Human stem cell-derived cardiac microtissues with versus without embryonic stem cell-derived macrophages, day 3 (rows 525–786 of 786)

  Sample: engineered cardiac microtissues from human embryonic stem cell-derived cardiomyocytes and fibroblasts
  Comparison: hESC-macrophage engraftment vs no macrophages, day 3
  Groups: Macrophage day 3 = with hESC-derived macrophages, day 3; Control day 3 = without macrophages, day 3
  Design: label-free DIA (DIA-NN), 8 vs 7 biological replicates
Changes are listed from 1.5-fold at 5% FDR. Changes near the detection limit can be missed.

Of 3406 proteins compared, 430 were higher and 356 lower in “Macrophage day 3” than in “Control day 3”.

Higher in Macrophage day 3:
symbol	protein	fold
CORO7	Coronin-7	1.7x
NANS	N-acetylneuraminate-9-phosphate synthase	1.7x
ACTR3	Actin-related protein 3	1.7x
FKBP1A	Peptidyl-prolyl cis-trans isomerase FKBP1A	1.7x
DNAJC3	DnaJ homolog subfamily C member 3	1.7x
FOXK1	Forkhead box protein K1	1.7x
ERAP1	Endoplasmic reticulum aminopeptidase 1	1.7x
DDT	D-dopachrome decarboxylase	1.7x
SPG21	Maspardin	1.7x
TCIRG1	V-type proton ATPase 116 kDa subunit a 3	1.7x
ASAH1	Acid ceramidase	1.7x
PTPRE	Receptor-type tyrosine-protein phosphatase epsilon	1.7x
PQBP1	Polyglutamine-binding protein 1	1.7x
UBLCP1	Ubiquitin-like domain-containing CTD phosphatase 1	1.7x
SLC35F6	Solute carrier family 35 member F6	1.7x
OSGEP	tRNA N6-adenosine threonylcarbamoyltransferase	1.7x
AP4B1	AP-4 complex subunit beta-1	1.7x
HPRT1	Hypoxanthine-guanine phosphoribosyltransferase	1.7x
WASHC4	WASH complex subunit 4	1.7x
SOD2	Superoxide dismutase [Mn], mitochondrial	1.7x
UBQLN1	Ubiquilin-1	1.7x
PGM2	Phosphopentomutase	1.7x
RNF213	E3 ubiquitin-protein ligase RNF213	1.7x
NCK2	Cytoplasmic protein NCK2	1.7x
PRRC2C	Protein PRRC2C	1.7x
RSU1	Ras suppressor protein 1	1.7x
MANBA	Beta-mannosidase	1.7x
GMFB	Glia maturation factor beta	1.7x
SCO1	Protein SCO1 homolog, mitochondrial	1.7x
SH3GL1	Endophilin-A2	1.7x
DYNLRB1	Dynein light chain roadblock-type 1	1.7x
TIGAR	Fructose-2,6-bisphosphatase TIGAR	1.7x
EPN1	Epsin-1	1.7x
CNPY3	Protein canopy homolog 3	1.7x
SDSL	Serine dehydratase-like	1.7x
POLR2E	DNA-directed RNA polymerases I, II, and III subunit RPABC1	1.7x
ZYX	Zyxin	1.6x
NME1	Nucleoside diphosphate kinase A	1.6x
GLIPR2	Golgi-associated plant pathogenesis-related protein 1	1.6x
YWHAB	14-3-3 protein beta/alpha	1.6x
CYFIP1	Cytoplasmic FMR1-interacting protein 1	1.6x
DPP3	Dipeptidyl peptidase 3	1.6x
GGH	Gamma-glutamyl hydrolase	1.6x
SUMF2	Inactive C-alpha-formylglycine-generating enzyme 2	1.6x
VPS13C	Intermembrane lipid transfer protein VPS13C	1.6x
GSS	Glutathione synthetase	1.6x
RRBP1	Ribosome-binding protein 1	1.6x
NAMPT	Nicotinamide phosphoribosyltransferase	1.6x
BICD2	Protein bicaudal D homolog 2	1.6x
ARSB	Arylsulfatase B	1.6x
VPS35L	VPS35 endosomal protein-sorting factor-like	1.6x
SNX1	Sorting nexin-1	1.6x
TKT	Transketolase	1.6x
RCSD1	CapZ-interacting protein	1.6x
COTL1	Coactosin-like protein	1.6x
PTPN11	Tyrosine-protein phosphatase non-receptor type 11	1.6x
APOE	Apolipoprotein E	1.6x
GDI2	Rab GDP dissociation inhibitor beta	1.6x
ADAMTSL4	ADAMTS-like protein 4	1.6x
LACTB2	Endoribonuclease LACTB2	1.6x
TGFBI	Transforming growth factor-beta-induced protein ig-h3	1.6x
RAB5C	Ras-related protein Rab-5C	1.6x
STMN1	Stathmin	1.6x
B2M	Beta-2-microglobulin	1.6x
SNX6	Sorting nexin-6	1.6x
SYNGR2	Synaptogyrin-2	1.6x
GSN	Gelsolin	1.6x
UBE2K	Ubiquitin-conjugating enzyme E2 K	1.6x
FUCA2	Plasma alpha-L-fucosidase	1.6x
PBDC1	Protein PBDC1	1.6x
CALM1/CALM2/CALM3	Calmodulin-1	1.6x
BLMH	Bleomycin hydrolase	1.6x
GYG1	Glycogenin-1	1.6x
PPCS	Phosphopantothenate--cysteine ligase	1.6x
ATP6V1E1	V-type proton ATPase subunit E 1	1.6x
ARPC3	Actin-related protein 2/3 complex subunit 3	1.6x
OPLAH	5-oxoprolinase	1.6x
NME2	Nucleoside diphosphate kinase B	1.6x
UBFD1	Ubiquitin domain-containing protein UBFD1	1.6x
ARPC4	Actin-related protein 2/3 complex subunit 4	1.6x
CFL1	Cofilin-1	1.6x
GBP2	Guanylate-binding protein 2	1.6x
RAP1B	Ras-related protein Rap-1b	1.6x
MAPRE3	Microtubule-associated protein RP/EB family member 3	1.6x
PRRC1	Protein PRRC1	1.6x
ITSN1	Intersectin-1	1.6x
MYO1E	Unconventional myosin-Ie	1.6x
ABR	Active breakpoint cluster region-related protein	1.6x
CHID1	Chitinase domain-containing protein 1	1.6x
STK38	Serine/threonine-protein kinase 38	1.6x
CDC42	Cell division control protein 42 homolog	1.6x
GNPDA2	Glucosamine-6-phosphate deaminase 2	1.6x
VPS4A	Vacuolar protein sorting-associated protein 4A	1.6x
COL3A1	Collagen alpha-1(III) chain	1.6x
LRRFIP1	Leucine-rich repeat flightless-interacting protein 1	1.6x
SPPL2A	Signal peptide peptidase-like 2A	1.6x
CD36	Platelet glycoprotein 4	1.6x
GSK3A	Glycogen synthase kinase-3 alpha	1.6x
PYGL	Glycogen phosphorylase, liver form	1.6x
ALDH16A1	Aldehyde dehydrogenase family 16 member A1	1.6x
ATP6V1D	V-type proton ATPase subunit D	1.6x
SERBP1	SERPINE1 mRNA-binding protein 1	1.6x
TBCA	Tubulin-specific chaperone A	1.6x
GSTO1	Glutathione S-transferase omega-1	1.6x
DTNA	Dystrobrevin alpha	1.6x
NEDD8	Ubiquitin-like protein NEDD8	1.6x
EPS15L1	Epidermal growth factor receptor substrate 15-like 1	1.6x
NUTF2	Nuclear transport factor 2	1.6x
TXN	Thioredoxin	1.6x
SEPHS1	Selenide, water dikinase 1	1.5x
ANXA4	Annexin A4	1.5x
PPIA	Peptidyl-prolyl cis-trans isomerase A	1.5x
MBNL1	Muscleblind-like protein 1	1.5x
HBS1L	HBS1-like protein	1.5x
YWHAG	14-3-3 protein gamma	1.5x
PCNP	PEST proteolytic signal-containing nuclear protein	1.5x
MCTS1	Malignant T-cell-amplified sequence 1	1.5x
VPS41	Vacuolar protein sorting-associated protein 41 homolog	1.5x
RBP1	Retinol-binding protein 1	1.5x
GLOD4	Glyoxalase domain-containing protein 4	1.5x
GSR	Glutathione reductase, mitochondrial	1.5x
ADA	Adenosine deaminase	1.5x
ARMT1	Damage-control phosphatase ARMT1	1.5x
TXLNA	Alpha-taxilin	1.5x
MEAK7	MTOR-associated protein MEAK7	1.5x
LZIC	Protein LZIC	1.5x
APLP2	Amyloid beta precursor like protein 2	1.5x
PACSIN2	Protein kinase C and casein kinase substrate in neurons protein 2	1.5x
SUOX	Sulfite oxidase, mitochondrial	1.5x
LSM4	U6 snRNA-associated Sm-like protein LSm4	1.5x
RAP1A	Ras-related protein Rap-1A	1.5x
TTC1	Tetratricopeptide repeat protein 1	1.5x
CDC37	Hsp90 co-chaperone Cdc37	1.5x
GATM	Glycine amidinotransferase, mitochondrial	1.5x
PSME2	Proteasome activator complex subunit 2	1.5x
NAGLU	Alpha-N-acetylglucosaminidase	1.5x
ATG3	Ubiquitin-like-conjugating enzyme ATG3	1.5x
RPTOR	Regulatory-associated protein of mTOR	1.5x
NAPA	Alpha-soluble NSF attachment protein	1.5x
EIF2AK2	Interferon-induced, double-stranded RNA-activated protein kinase	1.5x
COMMD3	COMM domain-containing protein 3	1.5x
RPS21	Small ribosomal subunit protein eS21	1.5x
GCA	Grancalcin	1.5x
CDV3	Protein CDV3 homolog	1.5x
IFI16	Gamma-interferon-inducible protein 16	1.5x
METAP2	Methionine aminopeptidase 2	1.5x
PICALM	Phosphatidylinositol-binding clathrin assembly protein	1.5x
RPS28	Small ribosomal subunit protein eS28	1.5x
PDXK	Pyridoxal kinase	1.5x
SORBS3	Vinexin	1.5x
MYO9B	Unconventional myosin-IXb	1.5x
CPEB4	Cytoplasmic polyadenylation element-binding protein 4	1.5x

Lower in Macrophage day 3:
gene	description	fold
DDX54	ATP-dependent RNA helicase DDX54	1.6x
BDH1	D-beta-hydroxybutyrate dehydrogenase, mitochondrial	1.6x
VRK1	Serine/threonine-protein kinase VRK1	1.6x
SLC25A6	ADP/ATP translocase 3	1.6x
BCAT2	Branched-chain-amino-acid aminotransferase, mitochondrial	1.6x
NUP210	Nuclear pore membrane glycoprotein 210	1.6x
GTF3C5	General transcription factor 3C polypeptide 5	1.6x
DBT	Lipoamide acyltransferase component of branched-chain alpha-keto acid dehydrogenase complex, mitochondrial	1.6x
AGPAT5	1-acyl-sn-glycerol-3-phosphate acyltransferase epsilon	1.6x
FDXR	NADPH:adrenodoxin oxidoreductase, mitochondrial	1.6x
CYP51A1	Lanosterol 14-alpha demethylase	1.6x
CLPTM1L	Lipid scramblase CLPTM1L	1.6x
MRPL58	Large ribosomal subunit protein mL62	1.6x
MRPL28	Large ribosomal subunit protein bL28m	1.6x
CLPX	ATP-dependent clpX-like chaperone, mitochondrial	1.6x
TCAF1	TRPM8 channel-associated factor 1	1.6x
MTARC2	Mitochondrial amidoxime reducing component 2	1.6x
MRPL46	Large ribosomal subunit protein mL46	1.6x
MDH2	Malate dehydrogenase, mitochondrial	1.6x
PES1	Pescadillo homolog	1.6x
OXCT1	Succinyl-CoA:3-ketoacid coenzyme A transferase 1, mitochondrial	1.6x
MRPL39	Large ribosomal subunit protein mL39	1.6x
SLC1A4	Neutral amino acid transporter A	1.6x
ACADM	Medium-chain specific acyl-CoA dehydrogenase, mitochondrial	1.6x
CRAT	Carnitine O-acetyltransferase	1.6x
SLC25A12	Electrogenic aspartate/glutamate antiporter SLC25A12, mitochondrial	1.6x
DDOST	Dolichyl-diphosphooligosaccharide--protein glycosyltransferase 48 kDa subunit	1.6x
HSPD1	60 kDa heat shock protein, mitochondrial	1.6x
RSL1D1	Ribosomal L1 domain-containing protein 1	1.6x
IDH3G	Isocitrate dehydrogenase [NAD] subunit gamma, mitochondrial	1.6x
VDAC2	Non-selective voltage-gated ion channel VDAC2	1.6x
IARS2	Isoleucine--tRNA ligase, mitochondrial	1.6x
NOC2L	Nucleolar complex protein 2 homolog	1.6x
DDX50	ATP-dependent RNA helicase DDX50	1.6x
PELP1	Proline-, glutamic acid- and leucine-rich protein 1	1.6x
MRPL55	Large ribosomal subunit protein mL55	1.6x
TXNRD2	Thioredoxin reductase 2, mitochondrial	1.6x
CYC1	Cytochrome c1, heme protein, mitochondrial	1.6x
MRPS23	Small ribosomal subunit protein mS23	1.6x
MRPL41	Large ribosomal subunit protein mL41	1.6x
COMT	Catechol O-methyltransferase	1.6x
FSTL1	Follistatin-related protein 1	1.6x
CRTAP	Cartilage-associated protein	1.6x
MRPS18B	Small ribosomal subunit protein mS40	1.6x
TIMP3	Metalloproteinase inhibitor 3	1.6x
GNL3	Guanine nucleotide-binding protein-like 3	1.6x
MRPL38	Large ribosomal subunit protein mL38	1.6x
PON2	Serum paraoxonase/arylesterase 2	1.6x
ATP5F1C	ATP synthase F(1) complex subunit gamma, mitochondrial	1.6x
DLST	Dihydrolipoyllysine-residue succinyltransferase component of 2-oxoglutarate dehydrogenase complex, mitochondrial	1.6x
IDH3A	Isocitrate dehydrogenase [NAD] subunit alpha, mitochondrial	1.6x
PCCB	Propionyl-CoA carboxylase beta chain, mitochondrial	1.6x
NRM	Nurim	1.6x
ATAD1	Outer mitochondrial transmembrane helix translocase	1.5x
BYSL	Bystin	1.5x
VDAC3	Non-selective voltage-gated ion channel VDAC3	1.5x
TARS2	Threonine--tRNA ligase, mitochondrial	1.5x
MYO1B	Unconventional myosin-Ib	1.5x
DNAJC11	DnaJ homolog subfamily C member 11	1.5x
HIBCH	3-hydroxyisobutyryl-CoA hydrolase, mitochondrial	1.5x
CHD6	Chromodomain-helicase-DNA-binding protein 6	1.5x
REEP5	Receptor expression-enhancing protein 5	1.5x
PDK3	[Pyruvate dehydrogenase (acetyl-transferring)] kinase isozyme 3, mitochondrial	1.5x
SEC61A2	Protein transport protein Sec61 subunit alpha isoform 2	1.5x
PMPCA	Mitochondrial-processing peptidase subunit alpha	1.5x
NT5E	5'-nucleotidase	1.5x
SLC2A4	Solute carrier family 2, facilitated glucose transporter member 4	1.5x
HDHD5	Haloacid dehalogenase-like hydrolase domain-containing 5	1.5x
MRPS11	Small ribosomal subunit protein uS11m	1.5x
PIP4P2	Type 2 phosphatidylinositol 4,5-bisphosphate 4-phosphatase	1.5x
ASPH	Aspartyl/asparaginyl beta-hydroxylase	1.5x
MRPL50	Large ribosomal subunit protein mL50	1.5x
ALDH2	Aldehyde dehydrogenase, mitochondrial	1.5x
HSDL2	Hydroxysteroid dehydrogenase-like protein 2	1.5x
OAS3	2'-5'-oligoadenylate synthase 3	1.5x
SLC16A1	Monocarboxylate transporter 1	1.5x
TOMM40	Mitochondrial import receptor subunit TOM40 homolog	1.5x
PGRMC2	Membrane-associated progesterone receptor component 2	1.5x
DECR1	2,4-dienoyl-CoA reductase [(3E)-enoyl-CoA-producing], mitochondrial	1.5x
TIMM44	Mitochondrial import inner membrane translocase subunit TIM44	1.5x
ATP5PB	ATP synthase peripheral stalk subunit b, mitochondrial	1.5x
MYOF	Myoferlin	1.5x
NIPSNAP3A	Protein NipSnap homolog 3A	1.5x
MRPS14	Small ribosomal subunit protein uS14m	1.5x
GOT2	Aspartate aminotransferase, mitochondrial	1.5x
CYB5B	Cytochrome b5 type B	1.5x
LMAN1	Protein ERGIC-53	1.5x
C1QBP	Complement component 1 Q subcomponent-binding protein, mitochondrial	1.5x
SUCLG1	Succinate--CoA ligase [ADP/GDP-forming] subunit alpha, mitochondrial	1.5x
RTL8C	Retrotransposon Gag-like protein 8C	1.5x
PDHB	Pyruvate dehydrogenase E1 component subunit beta, mitochondrial	1.5x
CPD	Carboxypeptidase D	1.5x
DHRS7B	Dehydrogenase/reductase SDR family member 7B	1.5x
THBS1	Thrombospondin-1	1.5x
AFG3L2	Mitochondrial inner membrane m-AAA protease component AFG3L2	1.5x
COQ9	Ubiquinone biosynthesis protein COQ9, mitochondrial	1.5x
STT3B	Dolichyl-diphosphooligosaccharide--protein glycosyltransferase subunit STT3B	1.5x
ENDOD1	Endonuclease domain-containing 1 protein	1.5x
AFM	Afamin	1.5x
ABCB10	ATP-binding cassette sub-family B member 10, mitochondrial	1.5x
PLOD2	Procollagen-lysine,2-oxoglutarate 5-dioxygenase 2	1.5x
H1-5	Histone H1.5	1.5x
DLD	Dihydrolipoyl dehydrogenase, mitochondrial	1.5x
SLC35A4	SLC35A4 upstream open reading frame protein	1.5x
SYNE2	Nesprin-2	1.5x
NDUFA11	NADH dehydrogenase [ubiquinone] 1 alpha subcomplex subunit 11	1.5x
SSR4	Translocon-associated protein subunit delta	1.5x
THOC2	THO complex subunit 2	1.5x
NUDT8	Mitochondrial coenzyme A diphosphatase NUDT8	1.5x
NT5DC3	5'-nucleotidase domain-containing protein 3	1.5x